Homo sapiens STYXL2 – Serine/threonine/tyrosine-interacting-like protein 2

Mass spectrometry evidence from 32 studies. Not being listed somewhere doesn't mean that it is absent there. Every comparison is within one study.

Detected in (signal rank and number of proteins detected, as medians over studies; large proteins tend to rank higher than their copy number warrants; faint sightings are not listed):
• iPSC-derived cardiomyocytes; #1200 of 3300 (5 studies, 930 to 3000)
• heart left ventricle; #1700 of 6800 (2 studies, 1200 to 2200)
• left atrium; #1700 of 5300 (1 study)
• interventricular septum; #2100 of 5400 (1 study)
• left ventricle; #2100 of 5600 (4 studies, 2000 to 2200)
• left ventricle myocardium; #1600 of 2800 (1 study)
• right atrium; #2300 of 5200 (2 studies, 2000 to 2500)
• skeletal muscle; #2300 of 5100 (1 study)
• myocardium; #2600 of 6000 (1 study)
• cardiac organoids; #2600 of 5200 (2 studies)
• heart; #2700 of 4400 (2 studies, 2400 to 3000)
• right atrial appendage; #2600 of 3900 (1 study)
• GP2d cells; #3700 of 6200 (1 study)
• LS1034 cells; #4200 of 7900 (1 study)

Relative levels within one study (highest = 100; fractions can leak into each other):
• HCC2157 cells 100, HCC1937 cells 25, MDA-MB-468 cells 24, SUM185PE cells 24, down to MDA-MB-231 cells 17

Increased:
• day 1 vs day 0 of neuronal differentiation — H9 human embryonic stem cells differentiating into induced neurons by NGN2 induction — 4.8x (n=2)
• day 2 vs day 0 of neuronal differentiation — H9 human embryonic stem cells differentiating into induced neurons by NGN2 induction — 13x (n=2)
• day 4 vs day 0 of neuronal differentiation — H9 human embryonic stem cells differentiating into induced neurons by NGN2 induction — 11x (n=2)
• day 6 vs day 0 of neuronal differentiation — H9 human embryonic stem cells differentiating into induced neurons by NGN2 induction — 5.2x (n=2); this study has 3 more such comparisons
• day 60 vs day 5 of maturation, wild type — human iPSC-derived cardiomyocytes — 56x (n=3)
• day 60 vs day 5 of maturation, cTnC D65A mutant — human iPSC-derived cardiomyocytes — 39x (n=3)
• differentiation day 2 (48 h) vs proliferating myoblasts (day -1) — immortalized human KM155C25 skeletal muscle satellite cells — 1.7x (n=3)
• differentiation day 3 (72 h) vs proliferating myoblasts (day -1) — immortalized human KM155C25 skeletal muscle satellite cells — 2.6x (n=3)
• differentiation day 4 (96 h) vs proliferating myoblasts (day -1) — immortalized human KM155C25 skeletal muscle satellite cells — 2.9x (n=3)
• PMA (96 h) vs untreated — human MO3.13 oligodendroglial cell line — 1.7x (n=3)
• PMA vs untreated — human MO3.13 oligodendroglial cell line — 1.7x (n=3)
• IGF1 supplementation vs none, day 3 of differentiation — primary human myotubes differentiated in culture from skeletal muscle myoblasts in serum-free medium — 1.8x (n=4)
• IGF1 supplementation vs none, day 5 of differentiation — primary human myotubes differentiated in culture from skeletal muscle myoblasts in serum-free medium — 1.7x (n=4)
• IGF1 supplementation vs none, day 10 of differentiation — primary human myotubes differentiated in culture from skeletal muscle myoblasts in serum-free medium — 1.8x (n=4)
• day 10 vs day 1 of differentiation, without IGF1 — primary human myotubes differentiated in culture from skeletal muscle myoblasts in serum-free medium — 2.8x (n=4)
• day 10 vs day 1 of differentiation, with IGF1 — primary human myotubes differentiated in culture from skeletal muscle myoblasts in serum-free medium — 4.2x (n=4)

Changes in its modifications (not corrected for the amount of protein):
• K489 ubiquitylation (GlyGly on lysine) (Q5VZP5): atrial fibrillation vs sinus rhythm — left atrial appendage tissue of patients undergoing cardiac valve surgery — 1.6x lower (n=3)
• S1054 phosphorylation (Q5VZP5): advanced heart failure vs non-failing control — left ventricle myocardium of adult humans — 1.6x higher (n=8)
• S1095 phosphorylation (Q5VZP5): vvDD-IL2 vaccinia virus infection vs mock — human PANC-1 pancreatic carcinoma cells — 1.4x lower (n=4)